# Proteome of tamoxifen-resistant versus parental human MCF7 breast cancer cells (1 to 249 of 1248)

Tamoxifen blocks the estrogen receptor in breast cancer cells, and some tumours eventually grow despite it. Tamoxifen-resistant (TAMR) MCF7 cells, kept in 4-hydroxytamoxifen, were compared with parental MCF7 cells grown with estradiol.

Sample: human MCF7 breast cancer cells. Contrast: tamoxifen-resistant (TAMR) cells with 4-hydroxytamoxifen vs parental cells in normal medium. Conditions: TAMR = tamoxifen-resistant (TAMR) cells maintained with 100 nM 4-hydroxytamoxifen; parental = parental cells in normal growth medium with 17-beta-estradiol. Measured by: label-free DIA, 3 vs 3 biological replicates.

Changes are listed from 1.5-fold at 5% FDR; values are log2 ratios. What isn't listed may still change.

Of 7306 proteins tested, 640 were higher and 608 lower in “TAMR” than in “parental”.

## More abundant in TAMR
- Transforming growth factor beta-2 proprotein (TGFB2)	+4.6, 3/3 agree
- Neural cell adhesion molecule L1 (L1CAM)	+3.7, 3/3 agree
- Tensin-3 (TNS3)	+3.4, 3/3 agree
- Rho GDP-dissociation inhibitor 2 (ARHGDIB)	+3.3, 3/3 agree
- SH3 domain-binding glutamic acid-rich-like protein 2 (SH3BGRL2)	+3.2, 3/3 agree
- Translocator protein (TSPO)	+3.0, 3/3 agree
- EGF-containing fibulin-like extracellular matrix protein 1 (EFEMP1)	+2.8, 3/3 agree
- RNA-binding motif, single-stranded-interacting protein 1 (RBMS1)	+2.7, 3/3 agree
- Cytochrome P450 2J2 (CYP2J2)	+2.5, 3/3 agree
- Neural cell adhesion molecule 2 (NCAM2)	+2.5, 3/3 agree
- Protein FAM107B (FAM107B)	+2.4, 3/3 agree
- Lysophospholipid acyltransferase 5 (LPCAT3)	+2.4, 3/3 agree
- Unconventional myosin-Ib (MYO1B)	+2.4, 3/3 agree
- Calcium-binding protein 39-like (CAB39L)	+2.3, 3/3 agree
- Centromere protein V (CENPV)	+2.3, 3/3 agree
- Protein FAM210B, mitochondrial (FAM210B)	+2.3, 3/3 agree
- Fructose-1,6-bisphosphatase 1 (FBP1)	+2.3, 3/3 agree
- Membrane-bound glycerophospholipid O-acyltransferase 2 (MBOAT2)	+2.3, 3/3 agree
- Tetratricopeptide repeat protein 9A (TTC9)	+2.2, 3/3 agree
- Clusterin (CLU)	+2.2, 3/3 agree
- Anterior gradient protein 2 homolog (AGR2)	+2.2, 3/3 agree
- Fructose-1,6-bisphosphatase isozyme 2 (FBP2)	+2.2, 3/3 agree
- Spectrin beta chain, non-erythrocytic 5 (SPTBN5)	+2.2, 2/2 agree
- Calmin (CLMN)	+2.2, 3/3 agree
- Lactoylglutathione lyase (GLO1)	+2.1, 3/3 agree
- Calcium/calmodulin-dependent protein kinase type 1D (CAMK1D)	+2.1, 3/3 agree
- Protein kinase C and casein kinase substrate in neurons protein 1 (PACSIN1)	+2.1, 3/3 agree
- Peroxisomal membrane protein 4 (PXMP4)	+2.1, 3/3 agree
- Palmitoyl-protein thioesterase 1 (PPT1)	+2.1, 3/3 agree
- Neuropilin-1 (NRP1)	+2.0, 3/3 agree
- 5-oxoprolinase (OPLAH)	+2.0, 3/3 agree
- Tuftelin (TUFT1)	+2.0, 3/3 agree
- ATP-binding cassette sub-family G member 1 (ABCG1)	+2.0, 3/3 agree
- Ornithine decarboxylase (ODC1)	+2.0, 3/3 agree
- Ras-related protein Rab-39B (RAB39B)	+2.0, 3/3 agree
- Methanethiol oxidase (SELENBP1)	+2.0, 3/3 agree
- Gamma-enolase (ENO2)	+2.0, 3/3 agree
- CMP-N-acetylneuraminate-beta-galactosamide-alpha-2,3-sialyltransferase 1 (ST3GAL1)	+2.0, 3/3 agree
- Ribose-phosphate pyrophosphokinase 1 (PRPS1)	+1.9, 3/3 agree
- Pleckstrin homology domain-containing family F member 1 (PLEKHF1)	+1.9, 3/3 agree
- Epithelial discoidin domain-containing receptor 1 (DDR1)	+1.9, 3/3 agree
- Receptor-type tyrosine-protein phosphatase eta (PTPRJ)	+1.9, 3/3 agree
- Acetyl-coenzyme A synthetase 2-like, mitochondrial (ACSS1)	+1.9, 3/3 agree
- FERM, ARHGEF and pleckstrin domain-containing protein 1 (FARP1)	+1.9, 3/3 agree
- Proline and serine-rich protein 2 (PROSER2)	+1.9, 3/3 agree
- Sarcoplasmic/endoplasmic reticulum calcium ATPase 3 (ATP2A3)	+1.9, 3/3 agree
- Transgelin (TAGLN)	+1.9, 3/3 agree
- Coxsackievirus and adenovirus receptor (CXADR)	+1.9, 3/3 agree
- LIM domain and actin-binding protein 1 (LIMA1)	+1.8, 3/3 agree
- Elongation factor 1-alpha 2 (EEF1A2)	+1.8, 3/3 agree
- Transmembrane protein 141 (TMEM141)	+1.8, 3/3 agree
- Ras-related protein Rab-27B (RAB27B)	+1.8, 3/3 agree
- Dickkopf-related protein 1 (DKK1)	+1.8, 3/3 agree
- Synaptojanin-2 (SYNJ2)	+1.8, 3/3 agree
- Scinderin (SCIN)	+1.8, 3/3 agree
- Copine-2 (CPNE2)	+1.8, 3/3 agree
- Lambda-crystallin homolog (CRYL1)	+1.8, 3/3 agree
- Fatty acyl-CoA reductase 1 (FAR1)	+1.8, 3/3 agree
- Leucine-rich repeat neuronal protein 2 (LRRN2)	+1.8, 3/3 agree
- Filamin-A (FLNA)	+1.8, 3/3 agree
- Sorting nexin-21 (SNX21)	+1.7, 3/3 agree
- Translocating chain-associated membrane protein 2 (TRAM2)	+1.7, 3/3 agree
- Trimethyllysine dioxygenase, mitochondrial (TMLHE)	+1.7, 3/3 agree
- Intraflagellar transport protein 25 homolog (IFT25)	+1.7, 3/3 agree
- Brefeldin A-inhibited guanine nucleotide-exchange protein 3 (ARFGEF3)	+1.7, 3/3 agree
- Diphosphoinositol polyphosphate phosphohydrolase NUDT4B (NUDT4B)	+1.7, 3/3 agree
- Plasma membrane calcium-transporting ATPase 1 (ATP2B1)	+1.7, 3/3 agree
- Flotillin-1 (FLOT1)	+1.6, 3/3 agree

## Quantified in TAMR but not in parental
- Carboxypeptidase M (CPM)	3/3 replicates
- FYVE, RhoGEF and PH domain-containing protein 3 (FGD3)	3/3 replicates
- Pleckstrin homology domain-containing family S member 1 (PLEKHS1)	3/3 replicates
- Long-chain-fatty-acid--CoA ligase 4 (ACSL4)	3/3 replicates
- Breast carcinoma-amplified sequence 1 (BCAS1)	3/3 replicates
- Glycine N-acyltransferase-like protein 3 (GLYATL3)	3/3 replicates
- TSC22 domain family protein 3 (TSC22D3)	3/3 replicates
- Ras-related protein Rab-30 (RAB30)	3/3 replicates
- Raftlin (RFTN1)	3/3 replicates
- MHC class I polypeptide-related sequence B (MICB)	3/3 replicates
- Schlafen family member 5 (SLFN5)	3/3 replicates
- Bone morphogenetic protein 7 (BMP7)	3/3 replicates
- Platelet glycoprotein 4 (CD36)	3/3 replicates
- Nuclear factor 1 X-type (NFIX)	3/3 replicates
- Nephronectin (NPNT)	3/3 replicates
- Homeobox protein Hox-C11 (HOXC11)	3/3 replicates
- Alpha-aminoadipic semialdehyde synthase, mitochondrial (AASS)	3/3 replicates
- Cyclin-dependent kinase 6 (CDK6)	3/3 replicates
- T-box transcription factor TBX3 (TBX3)	3/3 replicates
- Multivesicular body subunit 12B (MVB12B)	3/3 replicates
- Ectodysplasin-A receptor-associated adapter protein (EDARADD)	3/3 replicates
- Aldo-keto reductase family 1 member C2 (AKR1C2)	3/3 replicates
- Retinoblastoma-like protein 2 (RBL2)	3/3 replicates
- Synaptic vesicle membrane protein VAT-1 homolog-like (VAT1L)	3/3 replicates
- Aldo-keto reductase family 1 member D1 (AKR1D1)	3/3 replicates
- RILP-like protein 2 (RILPL2)	3/3 replicates
- Aldo-keto reductase family 1 member C1 (AKR1C1)	3/3 replicates
- Ketimine reductase mu-crystallin (CRYM)	3/3 replicates
- Oligophrenin-1 (OPHN1)	3/3 replicates
- Homeobox protein Hox-C13 (HOXC13)	3/3 replicates
- Microtubule cross-linking factor 1 (MTCL1)	3/3 replicates
- Interleukin-1 receptor type 1 (IL1R1)	3/3 replicates
- NHL repeat-containing protein 3 (NHLRC3)	3/3 replicates
- Extracellular serine/threonine protein kinase FAM20C (FAM20C)	3/3 replicates
- Protein Smaug homolog 1 (SAMD4A)	3/3 replicates
- Mitochondrial inner membrane protease ATP23 homolog (ATP23)	3/3 replicates
- Low-density lipoprotein receptor-related protein 2 (LRP2)	3/3 replicates
- Probable splicing factor YJU2B (YJU2B)	3/3 replicates
- Rho-related GTP-binding protein RhoE (RND3)	3/3 replicates
- Inositol-trisphosphate 3-kinase B (ITPKB)	3/3 replicates
- Kinesin-like protein KIFC3 (KIFC3)	3/3 replicates
- Solute carrier family 2, facilitated glucose transporter member 6 (SLC2A6)	3/3 replicates
- Coiled-coil domain-containing protein 92 (CCDC92)	3/3 replicates

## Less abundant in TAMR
- Protein S100-A8 (S100A8)	-5.4, 2/2 agree
- Protein S100-A9 (S100A9)	-5.3, 3/3 agree
- Argininosuccinate synthase (ASS1)	-4.7, 3/3 agree
- Tubulin beta-3 chain (TUBB3)	-4.3, 3/3 agree
- Chloride intracellular channel protein 3 (CLIC3)	-4.2, 3/3 agree
- Rap guanine nucleotide exchange factor-like 1 (RAPGEFL1)	-4.2, 2/2 agree
- Kynureninase (KYNU)	-4.1, 3/3 agree
- Carboxyl-terminal PDZ ligand of neuronal nitric oxide synthase protein (NOS1AP)	-4.1, 3/3 agree
- Sulfate transporter (SLC26A2)	-3.9, 3/3 agree
- Protein POF1B (POF1B)	-3.6, 3/3 agree
- Protein phosphatase 1E (PPM1E)	-3.6, 3/3 agree
- Cationic amino acid transporter 2 (SLC7A2)	-3.6, 3/3 agree
- Carbonic anhydrase 2 (CA2)	-3.2, 3/3 agree
- Nuclear receptor-interacting protein 1 (NRIP1)	-3.2, 2/2 agree
- Protein S100-A14 (S100A14)	-3.1, 3/3 agree
- Interferon-induced transmembrane protein 3 (IFITM3)	-3.0, 3/3 agree
- Molybdopterin synthase catalytic subunit (MOCS2)	-2.9, 3/3 agree
- Carbonic anhydrase-related protein (CA8)	-2.9, 3/3 agree
- Large neutral amino acids transporter small subunit 1 (SLC7A5)	-2.9, 3/3 agree
- Carbonic anhydrase 12 (CA12)	-2.8, 3/3 agree
- Adhesion G-protein coupled receptor G1 (ADGRG1)	-2.7, 3/3 agree
- Heat shock protein beta-8 (HSPB8)	-2.7, 3/3 agree
- Coronin-1A (CORO1A)	-2.7, 3/3 agree
- Galectin-1 (LGALS1)	-2.7, 3/3 agree
- Apoptosis regulator Bcl-2 (BCL2)	-2.6, 3/3 agree
- Antiviral innate immune response receptor RIG-I (RIGI)	-2.6, 3/3 agree
- 1-phosphatidylinositol 4,5-bisphosphate phosphodiesterase delta-3 (PLCD3)	-2.6, 3/3 agree
- Amyloid beta precursor protein binding family B member 2 (APBB2)	-2.6, 3/3 agree
- Histamine N-methyltransferase (HNMT)	-2.6, 3/3 agree
- Calpain-2 catalytic subunit (CAPN2)	-2.5, 3/3 agree
- Acid sphingomyelinase-like phosphodiesterase 3b (SMPDL3B)	-2.5, 3/3 agree
- Cysteine-rich protein 2 (CRIP2)	-2.4, 3/3 agree
- Rho-related GTP-binding protein RhoD (RHOD)	-2.4, 3/3 agree
- Amino acid transporter heavy chain SLC3A2 (SLC3A2)	-2.4, 3/3 agree
- Cadherin EGF LAG seven-pass G-type receptor 2 (CELSR2)	-2.4, 3/3 agree
- EEIG family member 2 (EEIG2)	-2.4, 3/3 agree
- Tetratricopeptide repeat protein 39A (TTC39A)	-2.3, 3/3 agree
- Neuroblast differentiation-associated protein AHNAK (AHNAK)	-2.3, 3/3 agree
- Spartin (SPART)	-2.3, 3/3 agree
- E3 ubiquitin-protein ligase SIAH2 (SIAH2)	-2.3, 3/3 agree
- Transforming growth factor beta-1 proprotein (TGFB1)	-2.3, 3/3 agree
- Integrin alpha-2 (ITGA2)	-2.2, 3/3 agree
- Serine/threonine-protein kinase Nek3 (NEK3)	-2.2, 2/2 agree
- Inositol polyphosphate 1-phosphatase (INPP1)	-2.2, 3/3 agree
- BAR/IMD domain-containing adapter protein 2-like 1 (BAIAP2L1)	-2.2, 3/3 agree
- Protein CDV3 homolog (CDV3)	-2.2, 3/3 agree
- Semaphorin-4C (SEMA4C)	-2.1, 3/3 agree
- SLIT-ROBO Rho GTPase-activating protein 1 (SRGAP1)	-2.1, 2/2 agree
- LON peptidase N-terminal domain and RING finger protein 2 (LONRF2)	-2.1, 3/3 agree
- 4-aminobutyrate aminotransferase, mitochondrial (ABAT)	-2.1, 3/3 agree
- G protein-coupled receptor kinase 3 (GRK3)	-2.1, 2/2 agree
- Heat shock 70 kDa protein 12A (HSPA12A)	-2.1, 2/2 agree
- BAG family molecular chaperone regulator 3 (BAG3)	-2.1, 3/3 agree
- Dehydrogenase/reductase SDR family member 2, mitochondrial (DHRS2)	-2.1, 3/3 agree
- Procollagen-lysine,2-oxoglutarate 5-dioxygenase 2 (PLOD2)	-2.1, 3/3 agree
- Mucin-1 (MUC1)	-2.1, 3/3 agree
- 1-phosphatidylinositol 4,5-bisphosphate phosphodiesterase beta-1 (PLCB1)	-2.0, 3/3 agree
- Epidermal growth factor receptor kinase substrate 8-like protein 2 (EPS8L2)	-2.0, 3/3 agree
- ORC ubiquitin ligase 1 (OBI1)	-2.0, 2/2 agree
- LisH domain-containing protein ARMC9 (ARMC9)	-2.0, 3/3 agree
- Annexin A6 (ANXA6)	-2.0, 3/3 agree
- LIM domain-containing protein ajuba (AJUBA)	-1.9, 2/2 agree
- PDZ and LIM domain protein 2 (PDLIM2)	-1.9, 2/2 agree
- Formin-1 (FMN1)	-1.8, 3/3 agree
- RING finger protein 223 (RNF223)	-1.8, 3/3 agree
- Teneurin-3 (TENM3)	-1.8, 3/3 agree
- Tubulin beta-2A chain (TUBB2A)	-1.8, 3/3 agree
- Serine dehydratase-like (SDSL)	-1.8, 3/3 agree
- Fatty acid desaturase 3 (FADS3)	-1.8, 2/2 agree

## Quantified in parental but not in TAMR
- Na(+)/H(+) exchange regulatory cofactor NHE-RF3 (PDZK1)	3/3 replicates
- Sushi domain-containing protein 2 (SUSD2)	3/3 replicates
- Calretinin (CALB2)	3/3 replicates
- Guanine nucleotide-binding protein subunit beta-4 (GNB4)	3/3 replicates
- cAMP-dependent protein kinase inhibitor beta (PKIB)	3/3 replicates
- Protein GREB1 (GREB1)	3/3 replicates
- Amine oxidase [flavin-containing] B (MAOB)	3/3 replicates
- CXXC-type zinc finger protein 5 (CXXC5)	3/3 replicates
- Insulin-like growth factor 1 receptor (IGF1R)	3/3 replicates
- Nicotinate-nucleotide pyrophosphorylase [carboxylating] (QPRT)	3/3 replicates
- Fatty acid-binding protein, heart (FABP3)	3/3 replicates
- Deoxyribonuclease-1-like 2 (DNASE1L2)	3/3 replicates
- CD109 antigen (CD109)	3/3 replicates
- Stathmin-3 (STMN3)	3/3 replicates
- Four and a half LIM domains protein 3 (FHL3)	3/3 replicates
- Four and a half LIM domains protein 1 (FHL1)	3/3 replicates
- Dual specificity protein phosphatase 14 (DUSP14)	3/3 replicates
- Amine oxidase [flavin-containing] A (MAOA)	3/3 replicates
- Trefoil factor 1 (TFF1)	3/3 replicates
- PDZ and LIM domain protein 3 (PDLIM3)	3/3 replicates
- Probable ATP-dependent RNA helicase DDX60 (DDX60)	3/3 replicates
- Lysophospholipase D GDPD3 (GDPD3)	3/3 replicates
- Protein mono-ADP-ribosyltransferase PARP10 (PARP10)	3/3 replicates
- V-type proton ATPase subunit B, kidney isoform (ATP6V1B1)	3/3 replicates
- Vasorin (VASN)	3/3 replicates
- Glutathione hydrolase 6 (GGT6)	3/3 replicates
- Biglycan (BGN)	3/3 replicates
- Axonemal dynein light intermediate polypeptide 1 (DNALI1)	3/3 replicates
- Adhesion G protein-coupled receptor L2 (ADGRL2)	3/3 replicates
- Amphiregulin (AREG)	3/3 replicates
- Pyridine nucleotide-disulfide oxidoreductase domain-containing protein 1 (PYROXD1)	3/3 replicates
- Neuronal cell adhesion molecule (NRCAM)	3/3 replicates
- Isoaspartyl peptidase/L-asparaginase (ASRGL1)	3/3 replicates
- Synaptopodin-2 (SYNPO2)	3/3 replicates
- Carbonic anhydrase 5B, mitochondrial (CA5B)	3/3 replicates
- Major vault protein (MVP)	3/3 replicates
- Glypican-6 (GPC6)	3/3 replicates
- Metalloproteinase inhibitor 1 (TIMP1)	3/3 replicates
- Immortalization up-regulated protein (IMUP)	3/3 replicates
- Zinc finger protein 385B (ZNF385B)	3/3 replicates
- Neuropeptide Y receptor type 1 (NPY1R)	3/3 replicates
- Glucosylceramide transporter ABCA12 (ABCA12)	3/3 replicates
- Early growth response protein 3 (EGR3)	3/3 replicates
- Plakophilin-1 (PKP1)	3/3 replicates
- Signal transducer and activator of transcription 6 (STAT6)	3/3 replicates
- C-type mannose receptor 2 (MRC2)	3/3 replicates
- 2'-5'-oligoadenylate synthase 1 (OAS1)	3/3 replicates
- Oxysterol-binding protein-related protein 6 (OSBPL6)	3/3 replicates
- Adenosine deaminase (ADA)	3/3 replicates
- Insulin-like growth factor-binding protein 4 (IGFBP4)	3/3 replicates
- Antiviral innate immune response effector IFIT1 (IFIT1)	3/3 replicates
- Maestro heat-like repeat-containing protein family member 6 (MROH6)	3/3 replicates
- DNA dC->dU-editing enzyme APOBEC-3B (APOBEC3B)	3/3 replicates
- Signal-induced proliferation-associated 1-like protein 2 (SIPA1L2)	3/3 replicates
- Monoglyceride lipase (MGLL)	3/3 replicates
- PTB domain-containing engulfment adapter protein 1 (GULP1)	3/3 replicates
- E3 ubiquitin-protein ligase HECW2 (HECW2)	3/3 replicates
- 5,6-dihydroxyindole-2-carboxylic acid oxidase (TYRP1)	3/3 replicates
- Plexin-A2 (PLXNA2)	3/3 replicates
- Protein Dok-7 (DOK7)	3/3 replicates
- Receptor-type tyrosine-protein phosphatase gamma (PTPRG)	3/3 replicates
- Protein sidekick-1 (SDK1)	3/3 replicates
- E3 ubiquitin-protein ligase RNFT1 (RNFT1)	3/3 replicates
- Ras association domain-containing protein 2 (RASSF2)	3/3 replicates
- Ras GTPase-activating-like protein IQGAP2 (IQGAP2)	3/3 replicates
- Protein shisa-2 homolog (SHISA2)	3/3 replicates
- Regulator of G-protein signaling 12 (RGS12)	3/3 replicates
- Pleckstrin homology-like domain family B member 1 (PHLDB1)	3/3 replicates
- Protein kinase C beta type (PRKCB)	3/3 replicates

Estrogen-responsive proteins such as GREB1 (not detected in TAMR cells), PDZK1, NRIP1, CA12 and BCL2 are lower, consistent with continued receptor blockade. The gluconeogenic enzymes FBP1 and FBP2 are higher in the resistant cells.